Title: Whole-cell proteome of Streptococcus pneumoniae strain BHN418 in chemically defined medium [1-224 of 1124]

Pneumococcal strain BHN418, a serotype 6B isolate used in human experimental carriage studies, was cultured to exponential phase in a standard chemically defined medium and digested whole for label-free shotgun proteomics. Identifications rely on the proteome of the reference strain TIGR4.

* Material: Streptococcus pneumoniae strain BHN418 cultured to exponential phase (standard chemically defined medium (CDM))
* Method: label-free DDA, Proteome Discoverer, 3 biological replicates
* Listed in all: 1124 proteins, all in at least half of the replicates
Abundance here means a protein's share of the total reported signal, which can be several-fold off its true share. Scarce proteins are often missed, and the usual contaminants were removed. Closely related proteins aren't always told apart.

gene or accession	name	amount (%)
sp_2012	glyceraldehyde-3-phosphate dehydrogenase	5.6
eno	Enolase	4
spxB	Pyruvate oxidase	2.2
pgk	Phosphoglycerate kinase	1.9
sp_0897	pyruvate kinase (EC:2.7.1.4)	1.5
rpsB	Small ribosomal subunit protein uS2	1.3
amiA	Oligopeptide-binding protein AmiA	1.3
rplE	Large ribosomal subunit protein uL5	1.3
ldh	L-lactate dehydrogenase	1.1
rpsE	Small ribosomal subunit protein uS5	0.98
rplA	Large ribosomal subunit protein uL1	0.97
tsf	Elongation factor Ts	0.94
rpsD	Small ribosomal subunit protein uS4	0.91
fba	Fructose-bisphosphate aldolase	0.89
tkt	Probable transketolase	0.84
rpoC	DNA-directed RNA polymerase subunit beta'	0.83
sp_0284	PTS system mannose-specific transporter subunit IIAB	0.79
rplF	Large ribosomal subunit protein uL6	0.78
asnA	Aspartate--ammonia ligase	0.78
rplD	Large ribosomal subunit protein uL4	0.74
sp_0294	5S ribosomal protein L13	0.74
rpoB	DNA-directed RNA polymerase subunit beta	0.74
sp_0375	6-phosphogluconate dehydrogenase (EC:1.1.1.44)	0.73
serS	Serine--tRNA ligase	0.69
sp_2228	inosine 5'-monophosphate dehydrogenase (EC:1.1.1.25)	0.66
gpmA	2,3-bisphosphoglycerate-dependent phosphoglycerate mutase	0.65
rplK	Large ribosomal subunit protein uL11	0.65
rpsM	Small ribosomal subunit protein uS13	0.64
rpsJ	Small ribosomal subunit protein uS10	0.64
rplW	Large ribosomal subunit protein uL23	0.63
nox	NADH oxidase	0.62
rpsC	Small ribosomal subunit protein uS3	0.62
sp_1306	glutamate dehydrogenase (EC:1.4.1.4)	0.6
rplJ	Large ribosomal subunit protein uL10	0.59
sp_1113	DNA-binding protein HU	0.59
sp_1666	cell division protein FtsZ	0.57
sp_0797	aminopeptidase	0.57
secA1	Protein translocase subunit SecA 1	0.55
lipoprotein	namex821	0.55
sp_1647	endopeptidase O	0.55
tyrS	Tyrosine--tRNA ligase	0.53
atpD	ATP synthase subunit beta	0.53
aliA	Oligopeptide-binding protein AliA	0.51
cap4C	UTP--glucose-1-phosphate uridylyltransferase	0.49
SP_2156	SPFH_domain/Band_7_family	0.49
proS	Proline--tRNA ligase	0.49
ply	Pneumolysin	0.49
rplR	Large ribosomal subunit protein uL18	0.48
rpoA	DNA-directed RNA polymerase subunit alpha	0.46
rplQ	Large ribosomal subunit protein bL17	0.46
rplC	Large ribosomal subunit protein uL3	0.45
rplV	Large ribosomal subunit protein uL22	0.45
sp_1498	phosphoglucomutase	0.43
infB	Translation initiation factor IF-2	0.43
guaA	GMP synthase [glutamine-hydrolyzing]	0.42
argS	Arginine--tRNA ligase	0.42
rplO	Large ribosomal subunit protein uL15	0.41
SP_0282	PTS system mannose-specific transporter subunit IID	0.41
sp_1179	ribonucleotide-diphosphate reductase subunit alpha (EC:1.17.4.1)	0.41
pfkA	ATP-dependent 6-phosphofructokinase	0.41
rplT	Large ribosomal subunit protein bL20	0.41
tpiA	Triosephosphate isomerase	0.4
sp_0056	adenylosuccinate lyase (EC:4.3.2.2)	0.4
rpmC	Large ribosomal subunit protein uL29	0.39
efp	Elongation factor P	0.38
sp_1176	phosphoenolpyruvate-protein phosphotransferase	0.38
amiE	Oligopeptide transport ATP-binding protein AmiE	0.37
sp_1119	glyceraldehyde-3-phosphate dehydrogenase	0.37
SP_1872	iron-compound ABC transporter iron-compound-binding protein	0.36
rpsF	Small ribosomal subunit protein bS6	0.36
rplX	Large ribosomal subunit protein uL24	0.36
rpsH	Small ribosomal subunit protein uS8	0.36
aliB	Oligopeptide-binding protein AliB	0.35
SP_1356	chlorohydrolase	0.34
sp_1177	phosphocarrier protein HPr	0.33
rplN	Large ribosomal subunit protein uL14	0.33
sp_0281	aminopeptidase	0.32
sp_1500	amino acid ABC transporter amino acid-binding protein	0.32
rpsI	Small ribosomal subunit protein uS9	0.32
sp_0422	3-oxoacyl-ACP synthase (EC:2.3.1.41)	0.31
amiF	Oligopeptide transport ATP-binding protein AmiF	0.31
sp_0681	elongation factor Tu family protein	0.31
rpmE2	Large ribosomal subunit protein bL31B	0.3
SP_1804	general stress protein 24	0.3
trhO	tRNA uridine(34) hydroxylase	0.29
SP_0451	Uncharacterized protein	0.29
sp_1607	UDP-glucose 4-epimerase	0.29
SP_1062	ABC transporter ATP-binding protein	0.29
ilvC	Ketol-acid reductoisomerase (NADP(+))	0.28
ftsH	ATP-dependent zinc metalloprotease FtsH	0.28
gpsA	Glycerol-3-phosphate dehydrogenase [NAD(P)+]	0.28
SP_1546	conserved_domain_protein	0.28
rpmA	Large ribosomal subunit protein bL27	0.28
sp_0421	3-ketoacyl-ACP reductase (EC:1.1.1.1)	0.28
atpA	ATP synthase subunit alpha	0.28
rpsG	Small ribosomal subunit protein uS7	0.27
rplI	Large ribosomal subunit protein bL9	0.27
ppc	Phosphoenolpyruvate carboxylase	0.26
sp_1518	conserved_hypothetical_protein	0.25
prsA	Foldase protein PrsA	0.25
rpsS	Small ribosomal subunit protein uS19	0.25
SP_0502	glutamine synthetase, type I	0.25
rpmD	Large ribosomal subunit protein uL30	0.25
SP_0045	phosphoribosylformylglycinamidine synthase	0.25
rpsL	Small ribosomal subunit protein uS12	0.24
sp_0459	formate acetyltransferase	0.24
rpsO	Small ribosomal subunit protein uS15	0.24
fhs	Formate--tetrahydrofolate ligase	0.23
frr	Ribosome-recycling factor	0.23
sp_0202	anaerobic ribonucleoside triphosphate reductase (EC:1.17.4.2)	0.23
rpsK	Small ribosomal subunit protein uS11	0.23
SP_0166	pyridoxal-dependent decarboxylase	0.23
sp_2206	ribosomal subunit interface protein	0.22
SP_0167	Uncharacterized protein	0.22
SP_0443	DhaL domain-containing protein	0.22
gltX	Glutamate--tRNA ligase	0.21
thioredoxin		0.21
sp_0715	lactate oxidase	0.21
acpP	Acyl carrier protein	0.21
amiC	Oligopeptide transport system permease protein AmiC	0.2
SP_2230	ABC transporter ATP-binding protein	0.2
rplP	Large ribosomal subunit protein uL16	0.2
sp_1274	licD2 protein	0.2
purH	Bifunctional purine biosynthesis protein PurH	0.2
SP_0413	aspartate kinase (EC:2.7.2.4)	0.2
sp_1361	homoserine dehydrogenase (EC:1.1.1.3)	0.2
ackA	Acetate kinase	0.2
greA	Transcription elongation factor GreA	0.19
sp_0004	GTP-dependent nucleic acid-binding protein EngD	0.19
tarI	Ribitol-5-phosphate cytidylyltransferase	0.19
rpsT	Small ribosomal subunit protein bS20	0.19
sp_1284	hypothetical protein	0.19
sodA	Superoxide dismutase [Mn]	0.19
ezrA	Septation ring formation regulator EzrA	0.19
rplU	Large ribosomal subunit protein bL21	0.19
glmS	Glutamine--fructose-6-phosphate aminotransferase [isomerizing]	0.18
recA	Protein RecA	0.18
leuS	Leucine--tRNA ligase	0.18
sp_1999	catabolite control protein A	0.18
dapH	2,3,4,5-tetrahydropyridine-2,6-dicarboxylate N-acetyltransferase	0.18
sp_1499	bacterocin transport accessory protein	0.18
pnp	Polyribonucleotide nucleotidyltransferase	0.18
sp_1667	cell division protein FtsA	0.17
SP_1700	phospho-2-dehydro-3-deoxyheptonate aldolase (EC:2.5.1.54)	0.17
sp_1013	aspartate-semialdehyde dehydrogenase (EC:1.2.1.11)	0.17
lysS	Lysine--tRNA ligase	0.17
SP_1394	amino acid ABC transporter amino acid-binding protein	0.16
SP_1363	conserved_domain_protein	0.16
sp_1180	ribonucleotide-diphosphate reductase subunit beta (EC:1.17.4.1)	0.16
rpsN	Small ribosomal subunit protein uS14	0.16
SP_0058	GntR family transcriptional regulator	0.16
upp	Uracil phosphoribosyltransferase	0.15
sp_1287	signal recognition particle protein	0.15
SP_0867	ABC transporter ATP-binding protein	0.15
rpmF	Large ribosomal subunit protein bL32	0.15
SP_1994	aminotransferase (EC:2.6.1.2)	0.15
rpsQ	Small ribosomal subunit protein uS17	0.15
metK	S-adenosylmethionine synthase	0.15
ppaC	Probable manganese-dependent inorganic pyrophosphatase	0.15
ilvD	Dihydroxy-acid dehydratase	0.15
msrAB1	Peptide methionine sulfoxide reductase MsrA/MsrB 1	0.15
hisS	Histidine--tRNA ligase	0.15
rpmG3	Large ribosomal subunit protein bL33C	0.15
sp_0623	dipeptidase PepV	0.14
glyS	Glycine--tRNA ligase beta subunit	0.14
rpsR	Small ribosomal subunit protein bS18	0.14
sp_0553	transcription elongation factor NusA	0.14
gatB	Aspartyl/glutamyl-tRNA(Asn/Gln) amidotransferase subunit B	0.14
SP_1372	UPF0342 protein SP_1372	0.14
SP_0670	DUF3042 domain-containing protein	0.14
pstB1	Phosphate import ATP-binding protein PstB 1	0.14
pyrDA	Probable dihydroorotate dehydrogenase A (fumarate)	0.14
sp_0278	aminopeptidase	0.14
adk	Adenylate kinase	0.14
SP_1057	transcriptional regulator PlcR	0.14
hpt	Hypoxanthine-guanine phosphoribosyltransferase	0.14
sp_0121	metallo-beta-lactamase superfamily protein	0.13
SP_1395	phosphate transport system regulatory protein PhoU	0.13
sp_2007	transcription antitermination protein NusG	0.13
metG	Methionine--tRNA ligase	0.13
purA	Adenylosuccinate synthetase	0.13
tpx	Thiol peroxidase	0.13
SP_0239	UPF0210 protein SP_0239	0.13
thrS	Threonine--tRNA ligase	0.13
cshA	DEAD-box ATP-dependent RNA helicase CshA	0.12
sp_1267	licC protein	0.12
SP_0079	Trk family potassium uptake protein	0.12
rpsU	Small ribosomal subunit protein bS21	0.12
sp_0613	metallo-beta-lactamase superfamily protein	0.12
SP_2194	ATP-dependent Clp protease ATP-binding subunit	0.12
fmt	Methionyl-tRNA formyltransferase	0.12
sp_0117	surface protein A	0.12
sp_0419	enoyl-ACP reductase	0.11
sigA	RNA polymerase sigma factor SigA	0.11
SP_1588	pyridine nucleotide-disulfide oxidoreductase	0.11
rny	Ribonuclease Y	0.11
pcp1	Pyrrolidone-carboxylate peptidase 1	0.11
SP_1922	Probable transcriptional regulatory protein SP_1922	0.11
SP_1701	phospho-2-dehydro-3-deoxyheptonate aldolase (EC:2.5.1.54)	0.11
sp_1580	sugar ABC transporter ATP-binding protein	0.11
pepX	Xaa-Pro dipeptidyl-peptidase	0.11
sp_1661	cell division protein DivIVA	0.11
SP_1032	iron-compound ABC transporter iron compound-binding protein	0.11
SP_0923	Cof family protein	0.11
SP_0871	intein-containing protein	0.11
SP_1501	amino acid ABC transporter ATP-binding protein	0.1
sp_1270	zinc-containing alcohol dehydrogenase	0.1
pepT	Peptidase T	0.1
groES	Co-chaperonin GroES	0.1
SP_1538	Cof family protein/peptidyl-prolyl cis-trans isomerase, cyclophilin type	0.1
SP_1837	capsular polysaccharide biosynthesis protein	0.1
purR	Probable purine biosynthesis transcriptional regulator PurR	0.1
lepA	Elongation factor 4	0.1
SP_1241	amino acid ABC transporter amino acid-binding protein/permease	0.099
pstB2	Phosphate import ATP-binding protein PstB 2	0.097
SP_1161	acetoin dehydrogenase complex, E3 component, dihydrolipoamide dehydrogenase	0.096
prs1	Ribose-phosphate pyrophosphokinase 1	0.095
gyrA	DNA gyrase subunit A	0.093
folE	GTP cyclohydrolase 1	0.093
sp_0035	aromatic amino acid aminotransferase	0.093
sp_1865	glutamyl-aminopeptidase	0.092
atpF	ATP synthase subunit b	0.091
SP_1733	protein-serine/threonine phosphatase	0.091
SP_1118	Pullulanase	0.09

Glycolysis dominates the top of the list, led by glyceraldehyde-3-phosphate dehydrogenase and enolase, followed by pyruvate oxidase, ribosomal proteins and the oligopeptide-binding protein AmiA. Because the search used the TIGR4 sequence set, proteins specific to BHN418 are missed or appear under the name of their closest TIGR4 homologue.